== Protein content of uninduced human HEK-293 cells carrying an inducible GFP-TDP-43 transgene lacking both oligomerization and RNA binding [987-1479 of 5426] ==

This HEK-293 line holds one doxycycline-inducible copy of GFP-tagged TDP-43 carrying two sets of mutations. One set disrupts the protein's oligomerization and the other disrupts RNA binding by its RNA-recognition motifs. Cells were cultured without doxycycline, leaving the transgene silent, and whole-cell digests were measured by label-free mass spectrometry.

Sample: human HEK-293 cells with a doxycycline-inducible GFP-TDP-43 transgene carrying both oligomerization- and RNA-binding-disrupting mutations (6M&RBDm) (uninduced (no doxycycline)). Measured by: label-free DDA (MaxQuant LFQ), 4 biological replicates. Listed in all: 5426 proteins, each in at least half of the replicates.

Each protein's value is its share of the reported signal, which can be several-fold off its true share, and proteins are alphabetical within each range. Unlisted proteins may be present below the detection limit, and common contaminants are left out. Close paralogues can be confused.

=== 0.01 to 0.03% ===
• ACAD9
• ACADM
• ACBD3
• ACOT1/ACOT2
• ACP1
• ADH5
• AFDN
• AGK
• AGL
• AIMP2
• AIP
• AK4
• AKAP1
• ALDH1B1
• ALDH9A1
• ANKHD1
• ANXA7
• AP1M1
• AP2B1
• AP3D1
• APMAP
• ARL3
• ATAD1
• ATP5F1C
• ATP5IF1
• ATP5ME
• ATP6V1A
• ATXN10
• B2M
• BAZ1A
• BLTP3A
• BLVRB
• BMS1
• BRD4
• BYSL
• CAPN2
• CAPNS1
• CAPZA2
• CAT
• CBX1
• CCDC47
• CD2AP
• CDC123
• CDC73
• CDKN2A
• CDV3
• CENPV
• CFL2
• CHCHD3
• CLNS1A
• CLPX
• CLTB
• CMPK1
• CNN3
• COASY
• COLGALT1
• COPG2
• COPS2
• COPS5
• COX17
• COX6B1
• CPD
• CPOX
• CPSF7
• CRNKL1
• CRYZ
• CSNK2A2
• CSTF2
• CSTF2T
• CTNND1
• CTR9
• CUL1
• CYB5B
• CYC1
• DAP3
• DARS2
• DAZAP1
• DDX20
• DDX23
• DDX24
• DDX47
• DDX56
• DHFR
• DIS3
• DLST
• DNAJA3
• DNAJB1
• DNAJC2
• DPP3
• DPYSL2
• DSG2
• DYNC1I2
• DYNC1LI1
• ECH1
• EDC3
• EIF2A
• EIF4E
• EIF4G3
• ELP1
• ENAH
• EPHX1
• EPS15
• ERLIN2
• ERO1A
• FAM98B
• FANCI
• FIP1L1
• FKBP10
• FLOT2
• FTH1
• FXR1
• G3BP2
• GAR1
• GCFC2
• GET3
• GFM1
• GFPT1
• GGCT
• GLA
• GLS
• GNAS
• GNB2
• GNL2
• GPKOW
• GPS1
• GRB2
• GSPT1
• GTF2F2
• H1-10
• H2AC21
• HADH
• HAT1
• HDAC1
• HEATR1
• HECTD1
• HELLS
• HINT2
• HLA-A
• HM13
• HMOX2
• IDH1
• IDH2
• IGF2BP2
• IK
• IMPDH1
• INA
• IPO7
• IRF2BP2
• IRGQ
• ITGB1
• ITPA
• JPT1
• JUP
• KIF2A
• KIF4A
• KIFBP
• KLC2
• KPNA3
• LAMB1
• LAMC1
• LAS1L
• LGALS3
• LGALS3BP
• LIN7C
• LRRFIP1
• LSM14A
• LSM8
• MACROH2A2
• MANF
• MAT2B
• MCTS1
• MDN1
• METAP1
• MOV10
• MPST
• MRPL13
• MRPL37
• MRPS22
• MRPS27
• MRPS31
• MRTO4
• MTA1
• MTA2
• MTHFD1L
• MTHFD2
• MYG1
• MYO1B
• NAA10
• NAE1
• NANS
• NCAPG
• NDUFA8
• NDUFAB1
• NDUFAF2
• NDUFS1
• NIFK
• NLE1
• NNT
• NOB1
• NOP14
• NPLOC4
• NPM3
• NRDC
• NUCB1
• NUDT21
• NUP107
• NUP205
• NUP210
• NUP50
• NUP54
• NUP62
• NUP98
• NVL
• OSBPL8
• OXCT1
• P4HA1
• PAF1
• PAFAH1B3
• PAPOLA
• PBDC1
• PCBD1
• PCM1
• PDCD4
• PDE12
• PDK3
• PEA15
• PEPD
• PES1
• PGAM5
• PGLS
• PGM3
• PHF6
• PIN1
• PLCG1
• PLRG1
• PMPCA
• PMPCB
• PNPT1
• POLA1
• POLDIP2
• POLDIP3
• POLR2B
• POLR2C
• PPIL1
• PPIL4
• PPP1R12A
• PPP2R1B
• PPP5C
• PPT1
• PRIM1
• PRPF3
• PRPF4
• PRRC2A
• PSMB4
• PSMD8
• PTCD3
• PTS
• PWP1
• RAB14
• RAB2A
• RAB5C
• RACGAP1
• RBM10
• RBM12
• RBM17
• RBM25
• RBM26
• RBM3
• REEP5
• RFC4
• RNF40
• RNPEP
• RPA1
• RPL32
• RPL35
• RPL35A
• RPL36AL
• RPL38
• RPL7L1
• RPRD1B
• RPS10/RPS10P5
• RRS1
• S100A10
• SAFB2
• SAMHD1
• SAR1A
• SARS2
• SART1
• SART3
• SBDS
• SCAMP3
• SCFD1
• SCRIB
• SDF4
• SEC16A
• SEC22B
• SEC23IP
• SEC24C
• SEPTIN9
• SF3B6
• SH3GL1
• SH3GLB1
• SH3GLB2
• SHMT1
• SHTN1
• SKIC8
• SLC16A1
• SLC25A13
• SLIRP
• SMARCA4
• SMCHD1
• SMU1
• SNRPC
• SNRPD3
• SNX3
• SORD
• SPART
• SPEN
• SQSTM1
• SRI
• SRM
• SRP68
• SRP72
• SRP9
• SRPK1
• SRPRA
• SRPRB
• SRSF10
• SSR1
• STX7
• SUCLG2
• SUMO1
• TBL3
• TFG
• TFIP11
• THOC2
• TIPRL
• TMED9
• TMEM43
• TMOD3
• TP53BP1
• TPX2
• TRA2B
• TRIM25
• TRMT112
• TSFM
• TST
• TTC1
• TUBB6
• TWF1
• TXNRD1
• TYMS
• UBA6
• UBE2O
• UBE2T
• UCHL3
• UCHL5
• UNC45A
• USP10
• USP39
• USP9X
• UTP20
• VPS26A
• VPS29
• WBP11
• WDR3
• WDR36
• XPO5
• XRCC1
• YLPM1
• YME1L1
• ZC3H11A
• ZC3H15
• ZC3HAV1
• ZMPSTE24
• ZNF207
• ZNF638
• ZRANB2
• ZYX

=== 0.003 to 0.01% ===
• AASS
• ACACA
• ADD1
• ADISSP
• AHCYL1
• AP3B1
• ATP13A1
• ATP5MG
• BPNT1
• CALD1
• CARS1
• CAST
• CC2D1A
• CEP170
• COA6
• COTL1
• COX6C
• CPNE1
• CPSF2
• CTBP2
• CWF19L1
• CZIB
• DCXR
• DDX19A/DDX19B
• DDX39A
• DDX54
• DFFA
• DSTN
• ENOPH1
• FAF1
• FAM120A
• FDFT1
• FKBP5
• GATD1
• GCLM
• GIGYF2
• GMFB
• GOLM1
• GPATCH4
• GRWD1
• HACD3
• HEBP2
• HSPA14
• HTATSF1
• KDM1A
• LRWD1
• LYAR
• MBNL1
• ME1
• MIA3
• NDC80
• NDRG1
• NHP2
• NOC2L
• NUDT19
• NUP43
• OGDH
• PBRM1
• PFKL
• PFKM
• PHF5A
• PHIP
• POLR1C
• POLR2E
• PPA2
• PSMB6
• PSMD10
• PSMD14
• PSMD9
• PUM3
• PUS7
• PYCR2
• PYGB
• QKI
• RBBP5
• RFC2
• RO60
• RPL36
• RPS6KA3
• S100A13
• SAMM50
• SCIN
• SEPTIN11
• SF3B4
• SFXN3
• SKIC3
• SLC12A2
• SMARCC2
• SMNDC1
• SNRPB2
• SPTBN2
• STAT1
• SURF6
• THOC1
• THOP1
• TOMM5
• TSR1
• TXLNG
• UAP1
• UBAP2
• UBE2K
• UBE2S
• UBQLN1
• UBR4
• UFM1
• UGDH
• UGGT1
• UQCRB
• UROD
• VDAC3
• VPS4A
• WNK1
• XPO7
• ZC3H14